Protein content of untreated human Jurkat T cells (1 to 235 of 2827)

Jurkat is a human T-cell leukemia line that is widely used to study T-cell signalling and apoptosis. Whole-cell lysates of untreated cultures were separated by SDS-PAGE, and the gel lane was cut into slices that were digested and analysed separately. The amounts of each protein were then combined across slices. The cells were the untreated comparison in an experiment on Fas-induced apoptosis.

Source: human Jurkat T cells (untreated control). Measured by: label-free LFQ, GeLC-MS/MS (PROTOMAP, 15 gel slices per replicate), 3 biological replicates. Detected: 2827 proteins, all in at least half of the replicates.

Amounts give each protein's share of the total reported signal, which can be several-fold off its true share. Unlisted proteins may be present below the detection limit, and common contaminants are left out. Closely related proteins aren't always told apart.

PFN1 (Profilin-1): 22000 ppm; PPIA (Peptidyl-prolyl cis-trans isomerase A): 22000 ppm; RPS27A/UBB/UBC (Ubiquitin-ribosomal protein eS31 fusion protein): 22000 ppm; H4C1 (Histone H4): 17000 ppm; CFL1 (Cofilin-1): 14000 ppm; H2BC4/H2BC12/H2BC14/… (Histone H2B type 1-C/E/F/G/I): 14000 ppm; H2AC14/H2AC12/H2AJ/… (Histone H2A type 1-J): 14000 ppm; PTMA (Prothymosin alpha): 12000 ppm; ACTG1 (Actin, cytoplasmic 2): 11000 ppm; GAPDH (Glyceraldehyde-3-phosphate dehydrogenase): 11000 ppm; NME2 (Nucleoside diphosphate kinase B): 10000 ppm; HSPE1 (10 kDa heat shock protein, mitochondrial): 9700 ppm.
PRDX1 (Peroxiredoxin-1): 8600 ppm; TUBA1B (Tubulin alpha-1B chain): 8500 ppm; RPS28 (Small ribosomal subunit protein eS28): 8200 ppm; ACTA1/ACTC1/ACTG2/… (Actin, alpha skeletal muscle): 7200 ppm; ERH (Enhancer of rudimentary homolog): 7100 ppm; STMN1 (Stathmin): 6600 ppm; SOD1 (Superoxide dismutase [Cu-Zn]): 6400 ppm; MIF (Macrophage migration inhibitory factor): 6100 ppm; LDHA (L-lactate dehydrogenase A chain): 6100 ppm; GSTP1 (Glutathione S-transferase P): 5700 ppm; RPS25 (Small ribosomal subunit protein eS25): 5500 ppm; ARHGDIB (Rho GDP-dissociation inhibitor 2): 5500 ppm.
MTPN (Myotrophin): 5300 ppm; LDHB (L-lactate dehydrogenase B chain): 5000 ppm; RPS18 (Small ribosomal subunit protein uS13): 4700 ppm; FKBP1A (Peptidyl-prolyl cis-trans isomerase FKBP1A): 4700 ppm; RPL12 (Large ribosomal subunit protein uL11): 4500 ppm; H1-2 (Histone H1.2): 4500 ppm; RPL23A (Large ribosomal subunit protein uL23): 4400 ppm; RPL11 (Large ribosomal subunit protein uL5): 4300 ppm; H3C15/H3-4/H3-3A/… (Histone H3.2): 4300 ppm; TUBB (Tubulin beta chain): 4300 ppm; EIF5A/EIF5AL1/EIF5A2 (Eukaryotic translation initiation factor 5A-1): 4100 ppm; RPS14 (Small ribosomal subunit protein uS11): 4000 ppm.
SNRPD3 (Small nuclear ribonucleoprotein Sm D3): 3900 ppm; HMGB1/HMGB1P1 (High mobility group protein B1): 3900 ppm; RPL29 (Large ribosomal subunit protein eL29): 3900 ppm; RPS19 (Small ribosomal subunit protein eS19): 3900 ppm; RPS5 (Small ribosomal subunit protein uS7): 3900 ppm; HNRNPA1/HNRNPA1L3 (Heterogeneous nuclear ribonucleoprotein A1): 3800 ppm; RPS21 (Small ribosomal subunit protein eS21): 3800 ppm; YWHAZ (14-3-3 protein zeta/delta): 3800 ppm; TXN (Thioredoxin): 3700 ppm; HINT1 (Adenosine 5'-monophosphoramidase HINT1): 3700 ppm; RPS20 (Small ribosomal subunit protein uS10): 3600 ppm; SH3BGRL3 (SH3 domain-binding glutamic acid-rich-like protein 3): 3600 ppm.
ENO1 (Alpha-enolase): 3600 ppm; SRP14 (Signal recognition particle 14 kDa protein): 3500 ppm; YWHAE (14-3-3 protein epsilon): 3400 ppm; RPS15A (Small ribosomal subunit protein uS8): 3400 ppm; SRP9 (Signal recognition particle 9 kDa protein): 3300 ppm; TUBB4B (Tubulin beta-4B chain): 3300 ppm; RPS12 (Small ribosomal subunit protein eS12): 3200 ppm; MYL6 (Myosin light polypeptide 6): 3200 ppm; FABP5 (Fatty acid-binding protein 5): 3100 ppm; RPL23 (Large ribosomal subunit protein uL14): 3100 ppm; SRSF3 (Serine/arginine-rich splicing factor 3): 3100 ppm; DUT (Deoxyuridine 5'-triphosphate nucleotidohydrolase, mitochondrial): 3100 ppm.
RPL27A (Large ribosomal subunit protein uL15): 3100 ppm; RPL35 (Large ribosomal subunit protein uL29): 3100 ppm; HMGB2 (High mobility group protein B2): 3000 ppm; RPL22 (Large ribosomal subunit protein eL22): 3000 ppm; ALDOA (Fructose-bisphosphate aldolase A): 3000 ppm; PGK1 (Phosphoglycerate kinase 1): 2900 ppm; TMSB4X (Thymosin beta-4): 2900 ppm; RPS16 (Small ribosomal subunit protein uS9): 2900 ppm; FAU (Ubiquitin-like FUBI-ribosomal protein eS30 fusion protein): 2900 ppm; RPL31 (Large ribosomal subunit protein eL31): 2900 ppm; YWHAQ (14-3-3 protein theta): 2800 ppm; ARF1/ARF3 (ADP-ribosylation factor 1): 2800 ppm.
RPS24 (Small ribosomal subunit protein eS24): 2800 ppm; RPLP2 (Large ribosomal subunit protein P2): 2800 ppm; PGAM1 (Phosphoglycerate mutase 1): 2800 ppm; SUMO2 (Small ubiquitin-related modifier 2): 2800 ppm; PTGES3 (Prostaglandin E synthase 3): 2800 ppm; RPS13 (Small ribosomal subunit protein uS15): 2700 ppm; RAC2 (Ras-related C3 botulinum toxin substrate 2): 2700 ppm; RPS10 (Small ribosomal subunit protein eS10): 2700 ppm; EEF1A1/EEF1A1P5 (Elongation factor 1-alpha 1): 2600 ppm; SNRPD2 (Small nuclear ribonucleoprotein Sm D2): 2600 ppm; RPL17 (Large ribosomal subunit protein uL22): 2600 ppm; TPI1 (Triosephosphate isomerase): 2500 ppm.
RPS27 (Small ribosomal subunit protein eS27): 2500 ppm; RAN (GTP-binding nuclear protein Ran): 2500 ppm; RPL24 (Large ribosomal subunit protein eL24): 2500 ppm; DBI (Acyl-CoA-binding protein): 2400 ppm; TPT1 (Translationally-controlled tumor protein): 2400 ppm; NME1 (Nucleoside diphosphate kinase A): 2400 ppm; HNRNPA2B1 (Heterogeneous nuclear ribonucleoproteins A2/B1): 2400 ppm; UBE2N/UBE2NL (Ubiquitin-conjugating enzyme E2 N): 2300 ppm; CYCS (Cytochrome c): 2300 ppm; NPM1 (Nucleophosmin): 2300 ppm; PEBP1 (Phosphatidylethanolamine-binding protein 1): 2300 ppm; RPL18 (Large ribosomal subunit protein eL18): 2300 ppm.
HSP90AA1 (Heat shock protein HSP 90-alpha): 2300 ppm; TBCA (Tubulin-specific chaperone A): 2300 ppm; SNRPG/SNRPGP15 (Small nuclear ribonucleoprotein G): 2100 ppm; SUB1 (Activated RNA polymerase II transcriptional coactivator p15): 2100 ppm; RPL35A (Large ribosomal subunit protein eL33): 2100 ppm; ATP5ME (ATP synthase F(0) complex subunit e, mitochondrial): 2100 ppm; BOLA2 (BolA-like protein 2): 2100 ppm; ABRACL (Costars family protein ABRACL): 2100 ppm; MYL12A/MYL12B/MYL9 (Myosin regulatory light chain 12A): 2100 ppm; PARK7 (Parkinson disease protein 7): 2100 ppm; PPIB (Peptidyl-prolyl cis-trans isomerase B): 2100 ppm; HSPA8 (Heat shock cognate 71 kDa protein): 2000 ppm.
RPL36 (Large ribosomal subunit protein eL36): 2000 ppm; SSBP1 (Single-stranded DNA-binding protein, mitochondrial): 2000 ppm; RPL30 (Large ribosomal subunit protein eL30): 1900 ppm; RPL38 (Large ribosomal subunit protein eL38): 1900 ppm; ATP5F1D (ATP synthase F(1) complex subunit delta, mitochondrial): 1900 ppm; GMFG (Glia maturation factor gamma): 1900 ppm; HNRNPD (Heterogeneous nuclear ribonucleoprotein D0): 1900 ppm; TAGLN2 (Transgelin-2): 1900 ppm; UBE2L3/UBE2L5 (Ubiquitin-conjugating enzyme E2 L3): 1900 ppm; PRDX5 (Peroxiredoxin-5, mitochondrial): 1900 ppm; RPS17 (Small ribosomal subunit protein eS17): 1800 ppm; ATP5MG (ATP synthase F(0) complex subunit g, mitochondrial): 1800 ppm.
PCBP1 (Poly(rC)-binding protein 1): 1700 ppm; TXNDC17 (Thioredoxin domain-containing protein 17): 1700 ppm; SNRPF (Small nuclear ribonucleoprotein F): 1700 ppm; CYB5B (Cytochrome b5 type B): 1700 ppm; RANBP1 (Ran-specific GTPase-activating protein): 1700 ppm; ANP32A (Acidic leucine-rich nuclear phosphoprotein 32 family member A): 1700 ppm; RPL19 (Large ribosomal subunit protein eL19): 1700 ppm; CALM3/CALM2/CALM1 (Calmodulin-3): 1600 ppm; DDT/DDTL (D-dopachrome decarboxylase): 1600 ppm; UBE2I (SUMO-conjugating enzyme UBC9): 1600 ppm; YWHAG (14-3-3 protein gamma): 1600 ppm; H1-5 (Histone H1.5): 1600 ppm.
ATP5MK (ATP synthase F(0) complex subunit k, mitochondrial): 1600 ppm; HNRNPK (Heterogeneous nuclear ribonucleoprotein K): 1600 ppm; RPS26/RPS26P11 (Small ribosomal subunit protein eS26): 1600 ppm; HSP90AB1 (Heat shock protein HSP 90-beta): 1600 ppm; COTL1 (Coactosin-like protein): 1600 ppm; LCP1 (Plastin-2): 1600 ppm; MZB1 (Marginal zone B- and B1-cell-specific protein): 1500 ppm; RPS11 (Small ribosomal subunit protein uS17): 1500 ppm; RPL39P5/RPL39 (Putative ribosomal protein eL39-like 5): 1500 ppm; CSTB (Cystatin-B): 1500 ppm; CBX3 (Chromobox protein homolog 3): 1500 ppm; TMSB10 (Thymosin beta-10): 1500 ppm.
RPL10 (Large ribosomal subunit protein uL16): 1500 ppm; RHOG (Rho-related GTP-binding protein RhoG): 1500 ppm; RBM3 (RNA-binding protein 3): 1500 ppm; RPS3A (Small ribosomal subunit protein eS1): 1500 ppm; ANP32B (Acidic leucine-rich nuclear phosphoprotein 32 family member B): 1400 ppm; PSMA5 (Proteasome subunit alpha type-5): 1400 ppm; HSPD1 (60 kDa heat shock protein, mitochondrial): 1400 ppm; ARHGDIA (Rho GDP-dissociation inhibitor 1): 1400 ppm; CACYBP (Calcyclin-binding protein): 1400 ppm; PRDX2 (Peroxiredoxin-2): 1400 ppm; SH3BGRL (Adapter SH3BGRL): 1400 ppm; PKM (Pyruvate kinase PKM): 1400 ppm.
RPS7 (Small ribosomal subunit protein eS7): 1400 ppm; EIF1 (Eukaryotic translation initiation factor 1): 1400 ppm; RPL28 (Large ribosomal subunit protein eL28): 1400 ppm; YWHAB (14-3-3 protein beta/alpha): 1400 ppm; B2M (Beta-2-microglobulin): 1300 ppm; CDC42 (Cell division control protein 42 homolog): 1300 ppm; MDH2 (Malate dehydrogenase, mitochondrial): 1300 ppm; VDAC1 (Non-selective voltage-gated ion channel VDAC1): 1300 ppm; UBE2V2 (Ubiquitin-conjugating enzyme E2 variant 2): 1300 ppm; RPL18A (Large ribosomal subunit protein eL20): 1300 ppm; RPL36A (Large ribosomal subunit protein eL42): 1300 ppm; PRPSAP2 (Phosphoribosyl pyrophosphate synthase-associated protein 2): 1300 ppm.
EEF1D (Elongation factor 1-delta): 1300 ppm; PSMB3 (Proteasome subunit beta type-3): 1300 ppm; RHOA (Transforming protein RhoA): 1300 ppm; RPS29 (Small ribosomal subunit protein uS14): 1300 ppm; RPL27 (Large ribosomal subunit protein eL27): 1300 ppm; RBM8A (RNA-binding protein 8A): 1300 ppm; MAGOHB (Protein mago nashi homolog 2): 1300 ppm; RPL34 (Large ribosomal subunit protein eL34): 1300 ppm; PCBP2 (Poly(rC)-binding protein 2): 1300 ppm; RPS4X (Small ribosomal subunit protein eS4, X isoform): 1300 ppm; RACK1 (Small ribosomal subunit protein RACK1): 1300 ppm; RPSA/RPSA2 (Small ribosomal subunit protein uS2): 1300 ppm.
H2BC21/H2BC11/H2BC3/… (Histone H2B type 2-E): 1300 ppm; DYNLRB1/DYNLRB2 (Dynein light chain roadblock-type 1): 1200 ppm; PSAP (Prosaposin): 1200 ppm; NUTF2 (Nuclear transport factor 2): 1200 ppm; ATP5PD (ATP synthase peripheral stalk subunit d, mitochondrial): 1200 ppm; RPLP0/RPLP0P6 (Large ribosomal subunit protein uL10): 1200 ppm; LSM3 (U6 snRNA-associated Sm-like protein LSm3): 1200 ppm; SRSF2 (Serine/arginine-rich splicing factor 2): 1200 ppm; PRDX3 (Thioredoxin-dependent peroxide reductase, mitochondrial): 1200 ppm; RPL13 (Large ribosomal subunit protein eL13): 1200 ppm; ATP5PO (ATP synthase peripheral stalk subunit OSCP, mitochondrial): 1200 ppm; NACA (Nascent polypeptide-associated complex subunit alpha, muscle-specific form): 1200 ppm.
TOMM22 (Mitochondrial import receptor subunit TOM22 homolog): 1200 ppm; PPA1 (Inorganic pyrophosphatase): 1200 ppm; COX5A (Cytochrome c oxidase subunit 5A, mitochondrial): 1200 ppm; ARPC5 (Actin-related protein 2/3 complex subunit 5): 1200 ppm; ADA (Adenosine deaminase): 1200 ppm; RPL14 (Large ribosomal subunit protein eL14): 1200 ppm; RPS2 (Small ribosomal subunit protein uS5): 1200 ppm; RPL9 (Large ribosomal subunit protein uL6): 1200 ppm; TMEM109 (Voltage-gated monoatomic cation channel TMEM109): 1200 ppm; PSMB6 (Proteasome subunit beta type-6): 1100 ppm; RAB11A (Ras-related protein Rab-11A): 1100 ppm; CHMP4A (Charged multivesicular body protein 4a): 1100 ppm.
ELOC (Elongin-C): 1100 ppm; RAB7A (Ras-related protein Rab-7a): 1100 ppm; COX4I1 (Cytochrome c oxidase subunit 4 isoform 1, mitochondrial): 1100 ppm; EEF1B2 (Elongation factor 1-beta): 1100 ppm; SF3B6 (Splicing factor 3B subunit 6): 1100 ppm; COX17 (Cytochrome c oxidase copper chaperone): 1100 ppm; RUVBL1 (RuvB-like 1): 1100 ppm; HINT2 (Adenosine 5'-monophosphoramidase HINT2): 1000 ppm; SCP2 (Sterol carrier protein 2): 1000 ppm; NDUFA4 (Cytochrome c oxidase subunit NDUFA4): 1000 ppm; SNRPE (Small nuclear ribonucleoprotein E): 1000 ppm; PFDN2 (Prefoldin subunit 2): 1000 ppm.
SEC61B (Protein transport protein Sec61 subunit beta): 1000 ppm; SET/SETSIP (Protein SET): 1000 ppm; RAB6A (Ras-related protein Rab-6A): 1000 ppm; DYNLL2 (Dynein light chain 2, cytoplasmic): 1000 ppm; CNBP (CCHC-type zinc finger nucleic acid binding protein): 1000 ppm; SF3B5 (Splicing factor 3B subunit 5): 1000 ppm; PSMB1 (Proteasome subunit beta type-1): 1000 ppm; LSM6 (U6 snRNA-associated Sm-like protein LSm6): 1000 ppm; GSTO1 (Glutathione S-transferase omega-1): 1000 ppm; ACP1 (Low molecular weight phosphotyrosine protein phosphatase): 1000 ppm; RPL7 (Large ribosomal subunit protein uL30): 1000 ppm; RAB1B (Ras-related protein Rab-1B): 1000 ppm.
SNU13 (NHP2-like protein 1): 1000 ppm; HMGB3 (High mobility group protein B3): 1000 ppm; PSMA2 (Proteasome subunit alpha type-2): 1000 ppm; ATP5F1B (ATP synthase F(1) complex subunit beta, mitochondrial): 990 ppm; APRT (Adenine phosphoribosyltransferase): 990 ppm; PSMA3 (Proteasome subunit alpha type-3): 970 ppm; RPS9 (Small ribosomal subunit protein uS4): 960 ppm.

Small, very abundant cytosolic proteins lead the list, among them profilin-1, cyclophilin A, cofilin-1 and ubiquitin, alongside the core histones and many ribosomal proteins. Prothymosin alpha, stathmin and Rho GDP-dissociation inhibitor 2, which are typical of proliferating lymphoid cells, also rank highly.